**Stag2 – Cohesin subunit SA in Rattus norvegicus**

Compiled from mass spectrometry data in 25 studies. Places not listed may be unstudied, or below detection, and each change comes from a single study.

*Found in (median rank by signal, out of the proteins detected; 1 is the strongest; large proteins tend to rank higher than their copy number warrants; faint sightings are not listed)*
• R28 cells: no. 450 of 4200 (1 study)
• neurointermediate lobe of pituitary: no. 1700 of 7400 (2 studies, 1500 to 1800)
• INS-1E cells: no. 1800 of 6300 (2 studies, 1600 to 2000)
• heart primordium: no. 2100 of 7200 (1 study)
• astrocytes: no. 1700 of 3700 (1 study)
• primitive heart tube: no. 2400 of 7100 (1 study)
• INS-1 cells: no. 2300 of 5000 (1 study)
• NR8383 cells: no. 2700 of 6000 (1 study)
• RCS cells: no. 2100 of 3400 (1 study)
• prostate: no. 2300 of 3900 (1 study)
• frontal cortex: no. 3100 of 6700 (1 study)
• heart: no. 3400 of 6700 (1 study)
• submandibular gland: no. 2800 of 4700 (1 study)
• hippocampus: no. 3800 of 7700 (2 studies, 3200 to 4500)
• cardiomyocytes: no. 3400 of 5500 (1 study)
• cortical neurons: no. 3200 of 4700 (1 study)
• nucleus accumbens: no. 3200 of 4600 (1 study)
• right atrium: no. 3700 of 5700 (1 study)
• kidney: no. 4400 of 7600 (2 studies, 4100 to 4800)
• left atrium: no. 3900 of 5600 (1 study)
• bone marrow mesenchymal stromal cells: no. 4400 of 7300 (1 study)

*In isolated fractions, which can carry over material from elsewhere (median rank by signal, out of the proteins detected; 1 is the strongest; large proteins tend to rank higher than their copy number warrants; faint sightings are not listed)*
• INS-1E cells, nucleus: no. 940 of 9300 (1 study)
• INS-1E cells, membranes: no. 1200 of 9300 (1 study)

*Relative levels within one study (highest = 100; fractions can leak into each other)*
• fractions of INS-1E cells: nucleus 100, membranes 47, whole 25, cytoplasm 4

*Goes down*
• 3 days of differentiation vs undifferentiated myoblasts, in membrane-enriched fraction of rat L6 myoblast cell line differentiated into myotubes: 1.5-fold (n=3)
• 7-day myotubes vs undifferentiated myoblasts, in membrane-enriched fraction of rat L6 myoblast cell line differentiated into myotubes: 1.5-fold (n=3)

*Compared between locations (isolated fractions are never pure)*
• defect callus with scaffold vs contralateral bone, diabetic rats, 21 days, in femoral bone tissue of rats: 2.1-fold lower (n=4)
• cytoplasm vs total lysate, in Rattus norvegicus INS-1E cells: 7.5-fold lower (n=3)
• nucleus vs total lysate, in Rattus norvegicus INS-1E cells: 3.6-fold higher (n=3)